Title: nudt17 (nudix (nucleoside diphosphate linked moiety X)-type motif 17) in Danio rerio

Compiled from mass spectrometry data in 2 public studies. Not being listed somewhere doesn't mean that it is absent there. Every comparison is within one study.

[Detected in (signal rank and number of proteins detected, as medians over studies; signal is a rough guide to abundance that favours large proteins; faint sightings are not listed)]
* ventricle — #3000 of 5000 (1 study)
* larval trunk — #3700 of 6800 (1 study)
* atrium — #3500 of 5300 (1 study)